Positive-mode lipids in human temporal pole (Brodmann area 38) from donors without Alzheimer's disease

Frozen postmortem tissue from Brodmann area 38, the temporal pole, was freeze-dried, powdered and extracted. Lipids were measured by direct-infusion shotgun lipidomics on a triple-quadrupole instrument in positive ion mode. This mode covers phosphatidylcholines, lysophospholipids, sphingomyelins, hexosylceramides, acylcarnitines, free fatty acids and diacylglycerols. The donors served as controls without Alzheimer's disease for comparison with patient tissue.

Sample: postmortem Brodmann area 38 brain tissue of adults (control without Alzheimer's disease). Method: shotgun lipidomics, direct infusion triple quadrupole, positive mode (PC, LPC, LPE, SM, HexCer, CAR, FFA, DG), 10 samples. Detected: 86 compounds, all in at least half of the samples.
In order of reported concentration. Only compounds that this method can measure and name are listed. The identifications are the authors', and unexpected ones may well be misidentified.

PC 16:0_18:1
PC 18:0_18:1
FA 20:4
FA 18:0
FA 18:1
PC 16:0_16:0
SM 18:1;O2/18:0
FA 16:0
HexCer 18:1;O2/24:1
CAR 18:1
FA 22:6
PC 16:0_18:2
CAR 16:0
HexCer 18:1;O2/24:0;O
PC O-16:0/20:0
LPE 22:6
SM 18:1;O2/24:1
CAR 18:0
SM 18:1;O2/20:0
CAR 24:1
CAR 22:1
HexCer 18:1;O2/23:0;O
PC 18:0_22:6
HexCer 18:1;O2/24:0
SM 18:1;O2/18:1
CAR 20:1
LPE 20:4
CAR 22:0
FA 22:4
FA 18:2
LPC 16:0
CAR 20:0
LPE 22:4
PC 14:0_16:0
HexCer 18:1;O2/26:1
LPE 18:1
SM 18:1;O2/16:0
HexCer 18:1;O2/22:0;O
LPE 18:0
HexCer 18:1;O2/24:2
HexCer 18:1;O2/26:1;O
HexCer 18:1;O2/25:0;O
PC O-16:0/18:0
FA 16:1
LPC 18:1
HexCer 18:1;O2/18:0
PC 18:0_20:3
LPE P-18:0
LPC 18:0
SM 18:1;O2/25:1
DG 44:3
LPE 16:0
LPE P-18:1
DG 38:4
SM 18:1;O2/26:1
FA 14:0
HexCer 18:1;O2/22:0
SM 18:1;O2/24:2
HexCer 18:1;O2/22:2;O
DG 40:7
DG 34:1
LPE 16:1
SM 18:1;O2/22:0
SM 18:1;O2/20:1
DG 40:8
DG 38:1
DG 38:3
LPC 20:4
SM 18:1;O2/23:0
DG 44:8
SM 18:1;O2/22:1
SM 18:1;O2/23:1
SM 18:1;O2/19:0
DG 44:9
DG 34:0
DG 32:0
DG 36:4
DG 40:6
DG 44:2
LPC 22:6
DG 38:2
DG 36:2
DG 36:0
DG 40:1
DG 38:5
DG 34:2

Palmitoyl-oleoyl phosphatidylcholine leads the list, and free fatty acids such as arachidonic, stearic and oleic acid rank high. Postmortem handling releases free fatty acids from membrane phospholipids, so their levels partly reflect the delay before freezing. Hexosylceramides with very long acyl chains come mainly from myelin galactosylceramide.